**LOC123065052 Nucleosome assembly protein, Triticum aestivum**

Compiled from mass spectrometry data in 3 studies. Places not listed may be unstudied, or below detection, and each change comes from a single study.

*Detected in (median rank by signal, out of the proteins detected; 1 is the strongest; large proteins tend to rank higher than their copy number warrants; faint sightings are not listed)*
- root: rank 470 of 6100 (1 study)
- leaf: rank 1300 of 4100 (1 study)
- yeast bread (Triticum aestivum with Saccharomyces cerevisiae): rank 870 of 1400 (1 study)